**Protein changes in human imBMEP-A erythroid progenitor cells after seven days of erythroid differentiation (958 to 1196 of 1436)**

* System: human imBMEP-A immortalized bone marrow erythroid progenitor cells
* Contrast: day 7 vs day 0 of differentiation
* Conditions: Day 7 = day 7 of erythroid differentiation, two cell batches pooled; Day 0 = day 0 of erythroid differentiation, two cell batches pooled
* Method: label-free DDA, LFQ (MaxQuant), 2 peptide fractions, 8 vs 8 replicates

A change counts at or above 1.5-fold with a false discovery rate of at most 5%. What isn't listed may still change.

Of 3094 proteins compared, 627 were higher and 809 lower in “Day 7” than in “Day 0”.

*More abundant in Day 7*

| gene | description | factor | replicates agreeing |
| --- | --- | --- | --- |
| GLIPR2 | Golgi-associated plant pathogenesis-related protein 1 | 1.8× | 8/8 |
| CLIC4 | Chloride intracellular channel protein 4 | 1.8× | 8/8 |
| VPS26A | Vacuolar protein sorting-associated protein 26A | 1.8× | 7/8 |
| PSMC1 | 26S proteasome regulatory subunit 4 | 1.8× | 8/8 |
| RDH11 | Retinol dehydrogenase 11 | 1.8× | 8/8 |
| ESYT1 | Extended synaptotagmin-1 | 1.8× | 8/8 |
| GOT2 | Aspartate aminotransferase, mitochondrial | 1.8× | 8/8 |
| CAPZA2 | F-actin-capping protein subunit alpha-2 | 1.8× | 8/8 |
| HDGFL2 | Hepatoma-derived growth factor-related protein 2 | 1.8× | 5/6 |
| RAB8A | Ras-related protein Rab-8A | 1.7× | 6/6 |
| VDAC3 | Non-selective voltage-gated ion channel VDAC3 | 1.7× | 8/8 |
| CNP | 2',3'-cyclic-nucleotide 3'-phosphodiesterase | 1.7× | 8/8 |
| HMGB3 | High mobility group protein B3 | 1.7× | 8/8 |
| HSPA9 | Stress-70 protein, mitochondrial | 1.7× | 8/8 |
| ADH5 | Alcohol dehydrogenase class-3 | 1.7× | 8/8 |
| IST1 | IST1 homolog | 1.7× | 8/8 |
| STIP1 | Stress-induced-phosphoprotein 1 | 1.7× | 8/8 |
| PPP1R7 | Protein phosphatase 1 regulatory subunit 7 | 1.7× | 8/8 |
| PAFAH1B1 | Platelet-activating factor acetylhydrolase IB subunit beta | 1.7× | 8/8 |
| LAMTOR2 | Ragulator complex protein LAMTOR2 | 1.7× | 7/7 |
| EPN1 | Epsin-1 | 1.7× | 6/6 |
| PSMD2 | 26S proteasome non-ATPase regulatory subunit 2 | 1.7× | 8/8 |
| PSMA7 | Proteasome subunit alpha type-7 | 1.7× | 8/8 |
| SERINC1 | Serine incorporator 1 | 1.7× | 5/6 |
| SHC1 | SHC-transforming protein 1 | 1.7× | 6/6 |
| ATXN3 | Ataxin-3 | 1.7× | 5/5 |
| TNS1 | Tensin-1 | 1.7× | 8/8 |
| FKBP3 | Peptidyl-prolyl cis-trans isomerase FKBP3 | 1.7× | 8/8 |
| MAPDA | N6-Methyl-AMP deaminase | 1.7× | 5/5 |
| TMED7 | Transmembrane emp24 domain-containing protein 7 | 1.7× | 6/6 |
| GOT1 | Aspartate aminotransferase, cytoplasmic | 1.7× | 8/8 |
| SRRT | Serrate RNA effector molecule homolog | 1.7× | 8/8 |
| APEH | Acylamino-acid-releasing enzyme | 1.7× | 8/8 |
| BLVRA | Biliverdin reductase A | 1.7× | 8/8 |
| SART3 | Spliceosome associated factor 3, U4/U6 recycling protein | 1.7× | 8/8 |
| ACP1 | Low molecular weight phosphotyrosine protein phosphatase | 1.7× | 8/8 |
| EIF1 | Eukaryotic translation initiation factor 1 | 1.7× | 8/8 |
| CENPV | Centromere protein V | 1.7× | 6/6 |
| DBT | Lipoamide acyltransferase component of branched-chain alpha-keto acid dehydrogenase complex, mitochondrial | 1.7× | 7/8 |
| PEPD | Xaa-Pro dipeptidase | 1.7× | 8/8 |
| H2AZ2/H2AZ1 | Histone H2A.V | 1.7× | 8/8 |
| TOLLIP | Toll-interacting protein | 1.7× | 8/8 |
| CARS1 | Cysteine--tRNA ligase, cytoplasmic | 1.7× | 8/8 |
| DCUN1D1 | DCN1-like protein 1 | 1.7× | 7/8 |
| AK3 | GTP:AMP phosphotransferase AK3, mitochondrial | 1.7× | 8/8 |
| CIRBP | Cold-inducible RNA-binding protein | 1.7× | 8/8 |
| CD36 | Platelet glycoprotein 4 | 1.7× | 8/8 |
| LTA4H | Leukotriene A-4 hydrolase | 1.7× | 8/8 |
| DBNL | Drebrin-like protein | 1.7× | 8/8 |
| CYB5R3 | NADH-cytochrome b5 reductase 3 | 1.7× | 8/8 |
| ALAD | Delta-aminolevulinic acid dehydratase | 1.7× | 8/8 |
| PGM2 | Phosphopentomutase | 1.7× | 8/8 |
| RTN3 | Reticulon-3 | 1.6× | 7/7 |
| MT-ATP8 | ATP synthase F(0) complex subunit 8 | 1.6× | 8/8 |
| MACROH2A1 | Core histone macro-H2A.1 | 1.6× | 8/8 |
| ATP5F1B | ATP synthase F(1) complex subunit beta, mitochondrial | 1.6× | 8/8 |
| ST13/ST13P5/ST13P4 | Hsc70-interacting protein | 1.6× | 8/8 |
| PRDX1 | Peroxiredoxin-1 | 1.6× | 8/8 |
| CCDC9 | Coiled-coil domain-containing protein 9 | 1.6× | 8/8 |
| FKBP15 | FK506-binding protein 15 | 1.6× | 8/8 |
| LAMA2 | Laminin subunit alpha-2 | 1.6× | 8/8 |
| FAH | Fumarylacetoacetase | 1.6× | 8/8 |
| KPNA1 | Importin subunit alpha-5 | 1.6× | 8/8 |
| ARHGDIA | Rho GDP-dissociation inhibitor 1 | 1.6× | 8/8 |
| PIN4 | Peptidyl-prolyl cis-trans isomerase NIMA-interacting 4 | 1.6× | 8/8 |
| RBM25 | RNA-binding protein 25 | 1.6× | 8/8 |
| GBE1 | 1,4-alpha-glucan-branching enzyme | 1.6× | 7/8 |
| ZFPL1 | Zinc finger protein-like 1 | 1.6× | 6/6 |
| PSPC1 | Paraspeckle component 1 | 1.6× | 8/8 |
| TMED4 | Transmembrane emp24 domain-containing protein 4 | 1.6× | 8/8 |
| PSMA6 | Proteasome subunit alpha type-6 | 1.6× | 8/8 |
| SNX3 | Sorting nexin-3 | 1.6× | 8/8 |
| GSS | Glutathione synthetase | 1.6× | 8/8 |
| YWHAB | 14-3-3 protein beta/alpha | 1.6× | 8/8 |
| PSMC5 | 26S proteasome regulatory subunit 8 | 1.6× | 8/8 |
| ALDH9A1 | 4-trimethylaminobutyraldehyde dehydrogenase | 1.6× | 8/8 |
| GNAS | Guanine nucleotide-binding protein G(s) subunit alpha isoforms short | 1.6× | 8/8 |
| DCTN5 | Dynactin subunit 5 | 1.6× | 8/8 |
| UBE2V2 | Ubiquitin-conjugating enzyme E2 variant 2 | 1.6× | 8/8 |
| SRSF2 | Serine/arginine-rich splicing factor 2 | 1.6× | 8/8 |
| NUP133 | Nuclear pore complex protein Nup133 | 1.6× | 8/8 |
| AGFG1 | Arf-GAP domain and FG repeat-containing protein 1 | 1.6× | 8/8 |
| GPATCH8 | G patch domain-containing protein 8 | 1.6× | 8/8 |
| PSMD8 | 26S proteasome non-ATPase regulatory subunit 8 | 1.6× | 8/8 |
| KIFC1 | Kinesin-like protein KIFC1 | 1.6× | 8/8 |
| RAB14 | Ras-related protein Rab-14 | 1.6× | 8/8 |
| HNRNPH2 | Heterogeneous nuclear ribonucleoprotein H2 | 1.6× | 8/8 |
| SCLY | Selenocysteine lyase | 1.6× | 7/8 |
| GSTK1 | Glutathione S-transferase kappa 1 | 1.6× | 7/8 |
| LANCL1 | Glutathione S-transferase LANCL1 | 1.6× | 8/8 |
| LMAN1 | Protein ERGIC-53 | 1.6× | 8/8 |
| ATP6V1H | V-type proton ATPase subunit H | 1.6× | 7/8 |
| PRKCSH | Glucosidase 2 subunit beta | 1.6× | 8/8 |
| RAB6B | Ras-related protein Rab-6B | 1.6× | 8/8 |
| SRSF1 | Serine/arginine-rich splicing factor 1 | 1.6× | 8/8 |
| ATP6V1E1 | V-type proton ATPase subunit E 1 | 1.6× | 7/8 |
| ARF4 | ADP-ribosylation factor 4 | 1.6× | 8/8 |
| PGD | 6-phosphogluconate dehydrogenase, decarboxylating | 1.6× | 8/8 |
| SUCLG2 | Succinate--CoA ligase [GDP-forming] subunit beta, mitochondrial | 1.6× | 8/8 |
| UBA1 | Ubiquitin-like modifier-activating enzyme 1 | 1.6× | 8/8 |
| BTF3L4 | Transcription factor BTF3 homolog 4 | 1.6× | 8/8 |
| CALR | Calreticulin | 1.6× | 7/8 |
| GDI2 | Rab GDP dissociation inhibitor beta | 1.6× | 8/8 |
| LARP7 | La-related protein 7 | 1.6× | 8/8 |
| NUP88 | Nuclear pore complex protein Nup88 | 1.6× | 8/8 |
| TUFM | Elongation factor Tu, mitochondrial | 1.6× | 8/8 |
| S100A4 | Protein S100-A4 | 1.6× | 8/8 |
| IGBP1 | Immunoglobulin-binding protein 1 | 1.6× | 8/8 |
| ACTB | Actin, cytoplasmic 1 | 1.6× | 8/8 |
| ATP6V1A | V-type proton ATPase catalytic subunit A | 1.6× | 8/8 |
| DKC1 | H/ACA ribonucleoprotein complex subunit DKC1 | 1.6× | 8/8 |
| SIRT5 | NAD-dependent protein deacylase sirtuin-5, mitochondrial | 1.6× | 8/8 |
| HADHA | Trifunctional enzyme subunit alpha, mitochondrial | 1.6× | 8/8 |
| ADD1 | Alpha-adducin | 1.6× | 8/8 |
| ANP32B | Acidic leucine-rich nuclear phosphoprotein 32 family member B | 1.6× | 8/8 |
| CCNDBP1 | Cyclin-D1-binding protein 1 | 1.6× | 5/5 |
| SH3GLB1 | Endophilin-B1 | 1.5× | 8/8 |
| RCC1 | Regulator of chromosome condensation | 1.5× | 8/8 |
| GANAB | Neutral alpha-glucosidase AB | 1.5× | 8/8 |

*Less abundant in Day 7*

| symbol | description | factor | replicates agreeing |
| --- | --- | --- | --- |
| AHCYL1/AHCYL2 | S-adenosylhomocysteine hydrolase-like protein 1 | 2.4× | 5/6 |
| AGTRAP | Type-1 angiotensin II receptor-associated protein | 2.4× | 4/4 |
| ATXN2L | Ataxin-2-like protein | 2.4× | 8/8 |
| CSTF3 | Cleavage stimulation factor subunit 3 | 2.4× | 7/7 |
| EXOSC7 | Exosome complex component RRP42 | 2.4× | 8/8 |
| DDX3X | ATP-dependent RNA helicase DDX3X | 2.4× | 8/8 |
| RPL27A | Large ribosomal subunit protein uL15 | 2.4× | 8/8 |
| RDH13 | Retinol dehydrogenase 13 | 2.4× | 8/8 |
| RSL24D1 | Probable ribosome biogenesis protein RLP24 | 2.4× | 7/7 |
| ZC3HAV1L | Zinc finger CCCH-type antiviral protein 1-like | 2.4× | 2/2 |
| RPLP0/RPLP0P6 | Large ribosomal subunit protein uL10 | 2.4× | 8/8 |
| UTP20 | Small subunit processome component 20 homolog | 2.4× | 2/2 |
| KIF15 | Kinesin-like protein KIF15 | 2.4× | 2/2 |
| RPL18A | Large ribosomal subunit protein eL20 | 2.4× | 8/8 |
| IWS1 | Protein IWS1 homolog | 2.3× | 8/8 |
| SPG21 | Maspardin | 2.3× | 5/5 |
| CPSF2 | Cleavage and polyadenylation specificity factor subunit 2 | 2.3× | 7/8 |
| NMT1 | Glycylpeptide N-tetradecanoyltransferase 1 | 2.3× | 8/8 |
| PUS1 | Pseudouridylate synthase 1 homolog | 2.3× | 8/8 |
| TBCE | Tubulin-specific chaperone E | 2.3× | 6/6 |
| DDX54 | ATP-dependent RNA helicase DDX54 | 2.3× | 6/7 |
| RPL7 | Large ribosomal subunit protein uL30 | 2.3× | 8/8 |
| RPS14 | Small ribosomal subunit protein uS11 | 2.3× | 8/8 |
| AKT2 | RAC-beta serine/threonine-protein kinase | 2.3× | 3/3 |
| RPS4X | Small ribosomal subunit protein eS4, X isoform | 2.3× | 8/8 |
| DDX6 | Probable ATP-dependent RNA helicase DDX6 | 2.3× | 8/8 |
| MRPL16 | Large ribosomal subunit protein uL16m | 2.3× | 3/3 |
| SCO2 | Protein SCO2 homolog, mitochondrial | 2.3× | 2/2 |
| NLN | Neurolysin, mitochondrial | 2.3× | 8/8 |
| STK24 | Serine/threonine-protein kinase 24 | 2.3× | 6/6 |
| CWC27 | Spliceosome-associated protein CWC27 homolog | 2.3× | 8/8 |
| UBE2G1 | Ubiquitin-conjugating enzyme E2 G1 | 2.3× | 3/3 |
| RPL15 | Large ribosomal subunit protein eL15 | 2.3× | 8/8 |
| API5 | Apoptosis inhibitor 5 | 2.3× | 8/8 |
| CUL2 | Cullin-2 | 2.3× | 8/8 |
| AARSD1 | Alanyl-tRNA editing protein Aarsd1 | 2.3× | 8/8 |
| VPS13C | Intermembrane lipid transfer protein VPS13C | 2.3× | 7/7 |
| NTPCR | Cancer-related nucleoside-triphosphatase | 2.3× | 2/2 |
| CPSF1 | Cleavage and polyadenylation specificity factor subunit 1 | 2.3× | 7/8 |
| HPDL | 4-hydroxyphenylpyruvate dioxygenase-like protein | 2.3× | 5/5 |
| CBX3 | Chromobox protein homolog 3 | 2.3× | 8/8 |
| RPP40 | Ribonuclease P protein subunit p40 | 2.2× | 3/3 |
| CHD1 | Chromodomain-helicase-DNA-binding protein 1 | 2.2× | 5/5 |
| CBX5 | Chromobox protein homolog 5 | 2.2× | 8/8 |
| EXOSC4 | Exosome complex component RRP41 | 2.2× | 6/6 |
| TMA16 | Translation machinery-associated protein 16 | 2.2× | 4/4 |
| ADAR | Double-stranded RNA-specific adenosine deaminase | 2.2× | 7/8 |
| SMU1 | WD40 repeat-containing protein SMU1 | 2.2× | 8/8 |
| UBR5 | E3 ubiquitin-protein ligase UBR5 | 2.2× | 4/4 |
| UNC45A | Protein unc-45 homolog A | 2.2× | 8/8 |
| RPS15 | Small ribosomal subunit protein uS19 | 2.2× | 7/8 |
| VIRMA | Protein virilizer homolog | 2.2× | 4/5 |
| PYCR1 | Pyrroline-5-carboxylate reductase 1, mitochondrial | 2.2× | 8/8 |
| EXOSC8 | Exosome complex component RRP43 | 2.2× | 8/8 |
| FAM162A | Protein FAM162A | 2.2× | 7/8 |
| GNE | Bifunctional UDP-N-acetylglucosamine 2-epimerase/N-acetylmannosamine kinase | 2.2× | 2/2 |
| MRPS22 | Small ribosomal subunit protein mS22 | 2.2× | 8/8 |
| KRR1 | KRR1 small subunit processome component homolog | 2.2× | 5/6 |
| FHL3 | Four and a half LIM domains protein 3 | 2.2× | 5/5 |
| SSU72 | RNA polymerase II subunit A C-terminal domain phosphatase SSU72 | 2.2× | 7/7 |
| PRMT3 | Protein arginine N-methyltransferase 3 | 2.2× | 7/7 |
| RPS19 | Small ribosomal subunit protein eS19 | 2.2× | 8/8 |
| RPS25 | Small ribosomal subunit protein eS25 | 2.2× | 8/8 |
| CHMP2B | Charged multivesicular body protein 2b | 2.2× | 2/2 |
| EEF1D | Elongation factor 1-delta | 2.2× | 8/8 |
| NFS1 | Cysteine desulfurase | 2.2× | 5/6 |
| EED | Polycomb protein EED | 2.2× | 4/4 |
| RPS13 | Small ribosomal subunit protein uS15 | 2.2× | 8/8 |
| CDK7 | Cyclin-dependent kinase 7 | 2.2× | 3/3 |
| TRAPPC3 | Trafficking protein particle complex subunit 3 | 2.2× | 5/6 |
| DNAJC17 | DnaJ homolog subfamily C member 17 | 2.2× | 7/7 |
| ANKRD17 | Ankyrin repeat domain-containing protein 17 | 2.2× | 4/4 |
| RPS24 | Small ribosomal subunit protein eS24 | 2.2× | 8/8 |
| MCM4 | DNA replication licensing factor MCM4 | 2.2× | 8/8 |
| RPS15A | Small ribosomal subunit protein uS8 | 2.2× | 8/8 |
| CAPRIN1 | Caprin-1 | 2.2× | 8/8 |
| TBC1D5 | TBC1 domain family member 5 | 2.1× | 4/4 |
| TRMT10C | tRNA methyltransferase 10 homolog C | 2.1× | 8/8 |
| RHOT2 | Mitochondrial Rho GTPase 2 | 2.1× | 2/2 |
| SURF6 | Surfeit locus protein 6 | 2.1× | 5/7 |
| SLC43A3 | Equilibrative nucleobase transporter 1 | 2.1× | 2/2 |
| SERBP1 | SERPINE1 mRNA-binding protein 1 | 2.1× | 8/8 |
| RPUSD2 | Pseudouridylate synthase RPUSD2 | 2.1× | 8/8 |
| NGLY1 | Peptide-N(4)-(N-acetyl-beta-glucosaminyl)asparagine amidase | 2.1× | 6/6 |
| MMTAG2 | Multiple myeloma tumor-associated protein 2 | 2.1× | 8/8 |
| PSMG1 | Proteasome assembly chaperone 1 | 2.1× | 8/8 |
| SNX5 | Sorting nexin-5 | 2.1× | 8/8 |
| C9orf78 | Splicing factor C9orf78 | 2.1× | 7/7 |
| NDUFA9 | NADH dehydrogenase [ubiquinone] 1 alpha subcomplex subunit 9, mitochondrial | 2.1× | 6/6 |
| DRG1 | Developmentally-regulated GTP-binding protein 1 | 2.1× | 8/8 |
| RAVER1 | Ribonucleoprotein PTB-binding 1 | 2.1× | 5/5 |
| OARD1 | ADP-ribose glycohydrolase OARD1 | 2.1× | 8/8 |
| GAK | Cyclin-G-associated kinase | 2.1× | 3/3 |
| MRPL55 | Large ribosomal subunit protein mL55 | 2.1× | 7/7 |
| MRPL23 | Large ribosomal subunit protein uL23m | 2.1× | 3/3 |
| PFDN2 | Prefoldin subunit 2 | 2.1× | 8/8 |
| NOL7 | U3 small nucleolar RNA-associated protein NOL7 | 2.1× | 8/8 |
| RPL14 | Large ribosomal subunit protein eL14 | 2.1× | 8/8 |
| TPMT | Thiopurine S-methyltransferase | 2.1× | 5/5 |
| ERI1 | 3'-5' exoribonuclease 1 | 2.1× | 5/5 |
| ELOB | Elongin-B | 2.1× | 6/6 |
| RPS3A | Small ribosomal subunit protein eS1 | 2.1× | 8/8 |
| MRPL28 | Large ribosomal subunit protein bL28m | 2.1× | 3/3 |
| TRMT5 | tRNA (guanine(37)-N(1))-methyltransferase | 2.1× | 2/2 |
| PELO | Protein pelota homolog | 2.1× | 6/6 |
| RPL19 | Large ribosomal subunit protein eL19 | 2.1× | 8/8 |
| RPL18 | Large ribosomal subunit protein eL18 | 2.1× | 8/8 |
| DDX21 | Nucleolar RNA helicase 2 | 2.1× | 7/8 |
| XPO1 | Exportin-1 | 2.1× | 7/8 |
| ATG3 | Ubiquitin-like-conjugating enzyme ATG3 | 2.1× | 7/7 |
| UBAP2L | Ubiquitin-associated protein 2-like | 2.1× | 8/8 |
| RPL27 | Large ribosomal subunit protein eL27 | 2.1× | 8/8 |
| FRG1 | Protein FRG1 | 2.1× | 8/8 |
| AGL | Glycogen debranching enzyme | 2.1× | 6/7 |
| TIMM23/TIMM23B | Mitochondrial import inner membrane translocase subunit Tim23 | 2× | 5/6 |
| NDUFB6 | NADH dehydrogenase [ubiquinone] 1 beta subcomplex subunit 6 | 2× | 6/6 |
| P4HA1 | Prolyl 4-hydroxylase subunit alpha-1 | 2× | 7/7 |
| PICALM | Phosphatidylinositol-binding clathrin assembly protein | 2× | 8/8 |
| MRPL48 | Large ribosomal subunit protein mL48 | 2× | 6/7 |
| RNF20 | E3 ubiquitin-protein ligase BRE1A | 2× | 7/8 |